Title: Arabidopsis thaliana At3g07850 – Exopolygalacturonase clone GBGA483

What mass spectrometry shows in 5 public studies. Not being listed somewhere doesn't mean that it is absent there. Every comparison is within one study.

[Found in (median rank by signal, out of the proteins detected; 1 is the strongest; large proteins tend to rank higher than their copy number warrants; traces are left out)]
- seed | no. 2300 of 7800 (1 study)
- mature pollen | no. 1700 of 3700 (1 study)
- whole plant | no. 5600 of 10000 (1 study)

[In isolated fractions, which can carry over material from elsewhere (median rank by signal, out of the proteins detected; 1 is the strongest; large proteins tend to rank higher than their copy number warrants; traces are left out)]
- inflorescence, nuclei-enriched extract | no. 430 of 3200 (1 study)

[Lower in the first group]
- seeds of Arabidopsis thaliana accession Col-0 | imbibed (48 h) vs freshly harvested seeds, polysomal fraction | quantified only in Col FH poly (n=3)